Arabidopsis thaliana TIR domain-containing protein (TIK) [Q0WSX8]

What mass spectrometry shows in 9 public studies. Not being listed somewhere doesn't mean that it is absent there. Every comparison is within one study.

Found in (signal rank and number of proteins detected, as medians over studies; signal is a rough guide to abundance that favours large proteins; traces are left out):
* root — rank 1400 of 5700 (6 studies, 1000 to 3200)
* seedling — rank 2800 of 5000 (2 studies, 2100 to 3400)

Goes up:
* Arabidopsis thaliana plants; nitrogen starvation vs control with nitrogen, in atg7 knockout: 1.8-fold (n=4)
* Arabidopsis thaliana plants; nitrogen starvation vs control with nitrogen, in atg8 nine-gene mutant: 2.1-fold (n=4)

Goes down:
* whole seedlings of Arabidopsis thaliana Col-0 grown 3 days in the dark; 24 h white light vs 0 h (etiolated): 2.1-fold (n=3)
* whole seedlings of Arabidopsis thaliana Col-0 grown 3 days in the dark; 48 h white light vs 0 h (etiolated): 3.6-fold (n=3)
* whole seedlings of Arabidopsis thaliana Col-0 grown 3 days in the dark; 96 h white light vs 0 h (etiolated): 3.5-fold (n=3)
* 8-day-old dark-grown seedlings of Arabidopsis thaliana; lon1-1 mutant vs wild type Col-0: 1.7-fold (n=3)